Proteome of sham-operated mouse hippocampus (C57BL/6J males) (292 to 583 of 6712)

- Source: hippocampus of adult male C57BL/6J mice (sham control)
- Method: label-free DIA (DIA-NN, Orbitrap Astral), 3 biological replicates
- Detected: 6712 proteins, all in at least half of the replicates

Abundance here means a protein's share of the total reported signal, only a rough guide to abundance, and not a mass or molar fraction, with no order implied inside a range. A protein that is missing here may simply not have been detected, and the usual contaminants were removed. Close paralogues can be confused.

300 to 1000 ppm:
gene name,protein id,description
Acadl,P51174,"Long-chain specific acyl-CoA dehydrogenase, mitochondrial"
Acat1,Q8QZT1,"Acetyl-CoA acetyltransferase, mitochondrial"
Acot13,Q9CQR4,Acyl-coenzyme A thioesterase 13
Actb,Q3TIJ9,"Actin, cytoplasmic 1"
Actn1,Q7TPR4,Alpha-actinin-1
Actr3,Q99JY9,Actin-related protein 3
Add1,Q9QYC0,Alpha-adducin
Ak1,Q9R0Y5,Adenylate kinase isoenzyme 1
Akr1e2,Q9DCT1,"1,5-anhydro-D-fructose reductase"
Aldh1a1,P24549,Aldehyde dehydrogenase 1A1
Aldh2,P47738,"Aldehyde dehydrogenase, mitochondrial"
Aldh5a1,Q8BWF0,"Succinate-semialdehyde dehydrogenase, mitochondrial"
Aldh6a1,Q9EQ20,"Methylmalonate-semialdehyde/malonate-semialdehyde dehydrogenase [acylating], mitochondrial"
Anp32a,O35381,Acidic leucine-rich nuclear phosphoprotein 32 family member A
Ap2m1,P84091,AP-2 complex subunit mu
Apoa1,Q00623,Apolipoprotein A-I
Apoe,P08226,Apolipoprotein E
Apoo,Q9DCZ4,MICOS complex subunit Mic26
Arfgef3,Q3UGY8,Brefeldin A-inhibited guanine nucleotide-exchange protein 3
Arpc3,Q9JM76,Actin-related protein 2/3 complex subunit 3
Arpc5,Q9CPW4,Actin-related protein 2/3 complex subunit 5
Arpc5l,Q9D898,Actin-related protein 2/3 complex subunit 5-like protein
Atic,Q9CWJ9,Bifunctional purine biosynthesis protein ATIC
Atp2a2,O55143,Sarcoplasmic/endoplasmic reticulum calcium ATPase 2
Atp5if1,O35143,"ATPase inhibitor, mitochondrial"
Atp5me,Q06185,"ATP synthase F(0) complex subunit e, mitochondrial"
Atp5mj,P56379,"ATP synthase F(0) complex subunit j, mitochondrial"
Atp6v1c1,Q9Z1G3,V-type proton ATPase subunit C 1
Atp6v1d,P57746,V-type proton ATPase subunit D
Atp6v1f,Q9D1K2,V-type proton ATPase subunit F
Atp6v1h,Q8BVE3,V-type proton ATPase subunit H
Auh,Q9JLZ3,"Methylglutaconyl-CoA hydratase, mitochondrial"
Baiap2,Q8BKX1,BAR/IMD domain-containing adapter protein 2
Bin1,O08539,Myc box-dependent-interacting protein 1
Blmh,Q8R016,Bleomycin hydrolase
Bsg,P18572,Basigin
Cadm2,Q8BLQ9,Cell adhesion molecule 2
Cadm3,Q99N28,Cell adhesion molecule 3
Cadps,Q80TJ1,Calcium-dependent secretion activator 1
Camk2g,Q923T9,Calcium/calmodulin-dependent protein kinase type II subunit gamma
Camkv,Q3UHL1,CaM kinase-like vesicle-associated protein
Cap1,P40124,Adenylyl cyclase-associated protein 1
Cap2,Q9CYT6,Adenylyl cyclase-associated protein 2
Capzb,P47757,F-actin-capping protein subunit beta
Cbr1,P48758,Carbonyl reductase [NADPH] 1
Cct2,P80314,T-complex protein 1 subunit beta
Cd200,O54901,OX-2 membrane glycoprotein
Cdh2,P15116,Cadherin-2
Cmpk1,Q9DBP5,UMP-CMP kinase
Cntnap1,O54991,Contactin-associated protein 1
Cotl1,Q9CQI6,Coactosin-like protein
Cox6a1,P43024,"Cytochrome c oxidase subunit 6A1, mitochondrial"
Cox6b1,P56391,Cytochrome c oxidase subunit 6B1
Ctbp1,O88712,C-terminal-binding protein 1
Ctsd,P18242,Cathepsin D
Cyfip2,Q5SQX6,Cytoplasmic FMR1-interacting protein 2
Cyrib,Q921M7,CYFIP-related Rac1 interactor B
Dars1,Q922B2,"Aspartate--tRNA ligase, cytoplasmic"
Dbn1,Q9QXS6,Drebrin
Dctn2,Q99KJ8,Dynactin subunit 2
Ddah1,Q9CWS0,"N(G),N(G)-dimethylarginine dimethylaminohydrolase 1"
Ddb1,Q3U1J4,DNA damage-binding protein 1
Ddt,O35215,D-dopachrome decarboxylase
Diras2,Q5PR73,GTP-binding protein Di-Ras2
Dlg2,Q91XM9,Disks large homolog 2
Dmxl2,Q8BPN8,DmX-like protein 2
Dnm1l,Q8K1M6,Dynamin-1-like protein
Dnm3,Q8BZ98,Dynamin-3
Dock4,P59764,Dedicator of cytokinesis protein 4
Dpp6,Q9Z218,A-type potassium channel modulatory protein DPP6
Dpysl4,O35098,Dihydropyrimidinase-related protein 4
Dpysl5,Q9EQF6,Dihydropyrimidinase-related protein 5
Dusp23,Q6NT99,Dual specificity protein phosphatase 23
Eef1b,O70251,Elongation factor 1-beta
Eef1g,Q9D8N0,Elongation factor 1-gamma
Eef2,P58252,Elongation factor 2
Efhd2,Q9D8Y0,EF-hand domain-containing protein D2
Ehd3,Q9QXY6,EH domain-containing protein 3
Eif4a1,P60843,Eukaryotic initiation factor 4A-I
Eif5a,P63242,Eukaryotic translation initiation factor 5A-1
Epb41l3,Q9WV92,Band 4.1-like protein 3
Etfa,Q99LC5,"Electron transfer flavoprotein subunit alpha, mitochondrial"
Fabp3,P11404,"Fatty acid-binding protein, heart"
Fabp5,Q05816,Fatty acid-binding protein 5
Fh,P97807,"Fumarate hydratase, mitochondrial"
Flnb,Q80X90,Filamin-B
Fscn1,Q61553,Fascin
Gatd3,Q9D172,"Glutamine amidotransferase-like class 1 domain-containing protein 3, mitochondrial"
Gdi2,Q61598,Rab GDP dissociation inhibitor beta
Gnai2,P08752,Guanine nucleotide-binding protein G(i) subunit alpha-2
Gng2,P63213,Guanine nucleotide-binding protein G(I)/G(S)/G(O) subunit gamma-2
Golga7,Q91W53,Golgin subfamily A member 7
Gpd2,Q64521,"Glycerol-3-phosphate dehydrogenase, mitochondrial"
Gphn,Q8BUV3,Gephyrin
Gpm6b,P35803,Neuronal membrane glycoprotein M6-b
Gsto1,O09131,Glutathione S-transferase omega-1
Hapln1,Q9QUP5,Hyaluronan and proteoglycan link protein 1
Hmgb1,P63158,High mobility group protein B1
Hnrnpd,Q60668,Heterogeneous nuclear ribonucleoprotein D0
Hnrnph1,O35737,Heterogeneous nuclear ribonucleoprotein H
Hnrnpu,Q8VEK3,Heterogeneous nuclear ribonucleoprotein U
Hpcal4,Q8BGZ1,Hippocalcin-like protein 4
Hras,Q61411,GTPase HRas
Hsp90b1,P08113,Endoplasmin
Hspa12a,Q8K0U4,Heat shock 70 kDa protein 12A
Icam5,Q60625,Intercellular adhesion molecule 5
Igsf8,Q8R366,Immunoglobulin superfamily member 8
Impa1,O55023,Inositol monophosphatase 1
Kras,P32883,GTPase KRas
Lgi1,Q9JIA1,Leucine-rich glioma-inactivated protein 1
Lrp1,Q91ZX7,Prolow-density lipoprotein receptor-related protein 1
Lxn,P70202,Latexin
Map1lc3a,Q91VR7,Microtubule-associated protein 1 light chain 3 alpha
Map4,P27546,Microtubule-associated protein 4
Mapre3,Q6PER3,Microtubule-associated protein RP/EB family member 3
Marcks,P26645,Myristoylated alanine-rich C-kinase substrate
Mob4,Q6PEB6,MOB-like protein phocein
Mog,Q61885,Myelin-oligodendrocyte glycoprotein
Myl6,Q60605,Myosin light polypeptide 6
Napa,Q9DB05,Alpha-soluble NSF attachment protein
Naxe,Q8K4Z3,NAD(P)H-hydrate epimerase
Ncald,Q91X97,Neurocalcin-delta
Ncan,P55066,Neurocan core protein
Ncl,P09405,Nucleolin
Ndufa10,Q99LC3,"NADH dehydrogenase [ubiquinone] 1 alpha subcomplex subunit 10, mitochondrial"
Ndufa12,Q7TMF3,NADH dehydrogenase [ubiquinone] 1 alpha subcomplex subunit 12
Ndufa6,Q9CQZ5,NADH dehydrogenase [ubiquinone] 1 alpha subcomplex subunit 6
Ndufa7,Q9Z1P6,NADH dehydrogenase [ubiquinone] 1 alpha subcomplex subunit 7
Ndufa8,Q9DCJ5,NADH dehydrogenase [ubiquinone] 1 alpha subcomplex subunit 8
Ndufb11,O09111,"NADH dehydrogenase [ubiquinone] 1 beta subcomplex subunit 11, mitochondrial"
Ndufb3,Q9CQZ6,NADH dehydrogenase [ubiquinone] 1 beta subcomplex subunit 3
Ndufb5,Q9CQH3,"NADH dehydrogenase [ubiquinone] 1 beta subcomplex subunit 5, mitochondrial"
Ndufb6,Q3UIU2,NADH dehydrogenase [ubiquinone] 1 beta subcomplex subunit 6
Ndufs2,Q91WD5,"NADH dehydrogenase [ubiquinone] iron-sulfur protein 2, mitochondrial"
Ndufs4,Q9CXZ1,"NADH dehydrogenase [ubiquinone] iron-sulfur protein 4, mitochondrial"
Ndufs5,Q99LY9,NADH dehydrogenase [ubiquinone] iron-sulfur protein 5
Ndufs8,Q8K3J1,"NADH dehydrogenase [ubiquinone] iron-sulfur protein 8, mitochondrial"
Ndufv1,Q91YT0,"NADH dehydrogenase [ubiquinone] flavoprotein 1, mitochondrial"
Npepps,Q11011,Puromycin-sensitive aminopeptidase
Nrcam,Q810U4,Neuronal cell adhesion molecule
Nsfl1c,Q9CZ44,NSFL1 cofactor p47
Nt5dc3,Q3UHB1,5'-nucleotidase domain-containing protein 3
Ntm,Q99PJ0,Neurotrimin
Nudt3,Q9JI46,Diphosphoinositol polyphosphate phosphohydrolase 1
Ogdh,Q60597,2-oxoglutarate dehydrogenase complex component E1
Omg,Q63912,Oligodendrocyte-myelin glycoprotein
Pabpc1,P29341,Polyadenylate-binding protein 1
Pacsin3,Q99JB8,Protein kinase C and casein kinase II substrate protein 3
Pafah1b1,P63005,Platelet-activating factor acetylhydrolase IB subunit beta
Pafah1b2,Q61206,Platelet-activating factor acetylhydrolase IB subunit alpha2
Pak1,O88643,Serine/threonine-protein kinase PAK 1
Pakap,O54931,PALM2-AKAP2 fusion protein
Palm,Q9Z0P4,Paralemmin-1
Park7,Q99LX0,Parkinson disease protein 7 homolog
Pc,Q05920,"Pyruvate carboxylase, mitochondrial"
Pcbp1,P60335,Poly(rC)-binding protein 1
Pdia3,P27773,Protein disulfide-isomerase A3
Pdxk,Q8K183,Pyridoxal kinase
Pea15,Q62048,Astrocytic phosphoprotein PEA-15
Pfkl,P12382,"ATP-dependent 6-phosphofructokinase, liver type"
Pfkm,P47857,"ATP-dependent 6-phosphofructokinase, muscle type"
Pgp,Q8CHP8,Glycerol-3-phosphate phosphatase
Pgrmc1,O55022,Membrane-associated progesterone receptor component 1
Pithd1,Q8BWR2,PITH domain-containing protein 1
Pitpna,P53810,Phosphatidylinositol transfer protein alpha isoform
Pld3,O35405,5'-3' exonuclease PLD3
Plec,Q9QXS1,Plectin
Plpp3,Q99JY8,Phospholipid phosphatase 3
Pon2,Q62086,Serum paraoxonase/arylesterase 2
Ppa1,Q9D819,Inorganic pyrophosphatase
Ppib,P24369,Peptidyl-prolyl cis-trans isomerase B
Ppp1ca,P62137,Serine/threonine-protein phosphatase PP1-alpha catalytic subunit
Ppp1cb,P62141,Serine/threonine-protein phosphatase PP1-beta catalytic subunit
Ppp2r5d,Q7TNL5,Serine/threonine-protein phosphatase 2A 56 kDa regulatory subunit
Ppp3cb,P48453,Serine/threonine-protein phosphatase 2B catalytic subunit beta isoform
Prdx3,P20108,"Thioredoxin-dependent peroxide reductase, mitochondrial"
Prdx4,O08807,Peroxiredoxin-4
Prkar2b,P31324,cAMP-dependent protein kinase type II-beta regulatory subunit
Prkcg,P63318,Protein kinase C gamma type
Psat1,Q99K85,Phosphoserine aminotransferase
Psma1,Q9R1P4,Proteasome subunit alpha type-1
Psma6,Q9QUM9,Proteasome subunit alpha type-6
Psmb4,P99026,Proteasome subunit beta type-4
Ptpa,P58389,Serine/threonine-protein phosphatase 2A activator
Rab10,P61027,Ras-related protein Rab-10
Rab11b,P46638,Ras-related protein Rab-11B
Rab1a,P62821,Ras-related protein Rab-1A
Rab6a,P35279,Ras-related protein Rab-6A
Rab6b,P61294,Ras-related protein Rab-6B
Rack1,P68040,Small ribosomal subunit protein RACK1
Rala,P63321,Ras-related protein Ral-A
Ran,P62827,GTP-binding nuclear protein Ran
Rap1a,P62835,Ras-related protein Rap-1A
Rap1gds1,E9Q912,Rap1 GTPase-GDP dissociation stimulator 1
Rpl12,P35979,Large ribosomal subunit protein uL11
Rpl22,P67984,Large ribosomal subunit protein eL22
Rpl23a,P62751,Large ribosomal subunit protein uL23
Rpl26,P61255,Large ribosomal subunit protein uL24
Rpl6,P47911,Large ribosomal subunit protein eL6
Rps10,P63325,Small ribosomal subunit protein eS10
Rps14,P62264,Small ribosomal subunit protein uS11
Rps20,P60867,Small ribosomal subunit protein uS10
Rps25,P62852,Small ribosomal subunit protein eS25
Rps3,P62908,Small ribosomal subunit protein uS3
Rps4x,P62702,Small ribosomal subunit protein eS4
Rps8,P62242,Small ribosomal subunit protein eS8
Rps9,Q6ZWN5,Small ribosomal subunit protein uS4
Rpsa,P14206,Small ribosomal subunit protein uS2
Samm50,Q8BGH2,Sorting and assembly machinery component 50 homolog
Sar1a,P36536,Small COPII coat GTPase SAR1A
Scamp1,Q8K021,Secretory carrier-associated membrane protein 1
Sdha,Q8K2B3,"Succinate dehydrogenase [ubiquinone] flavoprotein subunit, mitochondrial"
Sel1l,Q9Z2G6,Protein sel-1 homolog 1
Septin5,Q9Z2Q6,Septin-5
Septin6,Q9R1T4,Septin-6
Septin8,Q8CHH9,Septin-8
Serpina1d,Q00897,Alpha-1-antitrypsin 1-4
Set,Q9EQU5,Protein SET
Sfpq,Q8VIJ6,"Splicing factor, proline- and glutamine-rich"
Sirpa,P97797,Tyrosine-protein phosphatase non-receptor type substrate 1
Sirt2,Q8VDQ8,NAD-dependent protein deacetylase sirtuin-2
Skp1,Q9WTX5,S-phase kinase-associated protein 1
Slc25a11,Q9CR62,Mitochondrial 2-oxoglutarate/malate carrier protein
Slc3a2,P10852,Amino acid transporter heavy chain SLC3A2
Slc4a4,O88343,Electrogenic sodium bicarbonate cotransporter 1
Slc6a11,P31650,Sodium- and chloride-dependent GABA transporter 3
St13,Q99L47,Hsc70-interacting protein
Stip1,Q60864,Stress-induced-phosphoprotein 1
Stmn1,P54227,Stathmin
Stx1a,O35526,Syntaxin-1A
Sv2a,Q9JIS5,Synaptic vesicle glycoprotein 2A
Sv2b,Q8BG39,Synaptic vesicle glycoprotein 2B
Syngap1,F6SEU4,Ras/Rap GTPase-activating protein SynGAP
Syngr1,O55100,Synaptogyrin-1
Synj1,Q8CHC4,Synaptojanin-1
Synpr,Q8BGN8,Synaptoporin
Taldo1,Q93092,Transaldolase
Tkt,P40142,Transketolase
Tmem30a,Q8VEK0,Cell cycle control protein 50A
Tmod2,Q9JKK7,Tropomodulin-2
Tmprss13,Q5U405,Transmembrane protease serine 13
Tpm3,Q58E70,Tpm3 protein
Trim2,Q9ESN6,Tripartite motif-containing protein 2
Tuba8,Q9JJZ2,Tubulin alpha-8 chain
Tufm,Q8BFR5,"Elongation factor Tu, mitochondrial"
Txn,P10639,Thioredoxin
Ube2d2,P62838,Ubiquitin-conjugating enzyme E2 D2
Uqcrb,Q9D855,Cytochrome b-c1 complex subunit 7
Usp5,P56399,Ubiquitin carboxyl-terminal hydrolase 5
Vapa,Q9WV55,Vesicle-associated membrane protein-associated protein A
Vcp,Q01853,Transitional endoplasmic reticulum ATPase
Vim,P20152,Vimentin
Vps13c,Q8BX70,Intermembrane lipid transfer protein VPS13C
Vps35,Q9EQH3,Vacuolar protein sorting-associated protein 35
Wasf1,Q8R5H6,Actin-binding protein WASF1

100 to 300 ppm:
gene,accession,name
Ahcyl1,Q80SW1,S-adenosylhomocysteine hydrolase-like protein 1
Ak4,Q9WUR9,"Adenylate kinase 4, mitochondrial"
Akr1b1,P45376,Aldo-keto reductase family 1 member B1
Anxa5,P48036,Annexin A5
Ap2s1,P62743,AP-2 complex subunit sigma
Arl8a,Q8VEH3,ADP-ribosylation factor-like protein 8A
Arl8b,Q9CQW2,ADP-ribosylation factor-like protein 8B
Arpc1a,Q9R0Q6,Actin-related protein 2/3 complex subunit 1A
Atp6v1g2,Q9WTT4,V-type proton ATPase subunit G 2
Bdh1,Q80XN0,"D-beta-hydroxybutyrate dehydrogenase, mitochondrial"
Cand1,Q6ZQ38,Cullin-associated NEDD8-dissociated protein 1
Cd82,P40237,CD82 antigen
Clta,O08585,Clathrin light chain A
Ctsb,P10605,Cathepsin B
Erp44,Q9D1Q6,Endoplasmic reticulum resident protein 44
Etfb,Q9DCW4,Electron transfer flavoprotein subunit beta
Gad1,P48318,Glutamate decarboxylase 1
H1-4,P43274,Histone H1.4
Hdhd2,Q3UGR5,Haloacid dehalogenase-like hydrolase domain-containing protein 2
Hnrnpl,Q8R081,Heterogeneous nuclear ribonucleoprotein L
Lgalsl,Q8VED9,Galectin-related protein
Mpc1,P63030,Mitochondrial pyruvate carrier 1
Mtpn,P62774,Myotrophin
Ndufb9,Q9CQJ8,NADH dehydrogenase [ubiquinone] 1 beta subcomplex subunit 9
Ndufc2,Q9CQ54,NADH dehydrogenase [ubiquinone] 1 subunit C2
Nefh,P19246,Neurofilament heavy polypeptide
Pip5k1c,O70161,Phosphatidylinositol 4-phosphate 5-kinase type-1 gamma
Plcb1,Q9Z1B3,"1-phosphatidylinositol 4,5-bisphosphate phosphodiesterase beta-1"
Ptma,P26350,Prothymosin alpha
Rab2a,P53994,Ras-related protein Rab-2A
Rhob,P62746,Rho-related GTP-binding protein RhoB
Rph3a,P47708,Rabphilin-3A
Rpl4,Q9D8E6,Large ribosomal subunit protein uL4
Sars1,P26638,"Serine--tRNA ligase, cytoplasmic"
Scamp5,Q9JKD3,Secretory carrier-associated membrane protein 5
Sumo2,P61957,Small ubiquitin-related modifier 2
Trim28,Q62318,Transcription intermediary factor 1-beta